RHTO_07832 DNA helicase, Rhodotorula toruloides

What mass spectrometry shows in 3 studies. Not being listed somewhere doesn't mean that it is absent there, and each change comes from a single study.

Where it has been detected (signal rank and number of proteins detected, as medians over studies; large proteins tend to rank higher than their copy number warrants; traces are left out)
* cultured cells: no. 1600 of 2800 (3 studies, 1200 to 1700)

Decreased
* Rhodotorula toruloides cells grown on xylose in batch bioreactors | 120 h stationary phase vs 48 h exponential phase | 4.3-fold (n=3)
* Rhodotorula toruloides cells grown on xylose in batch bioreactors | 168 h late stationary phase vs 48 h exponential phase | 7-fold (n=3)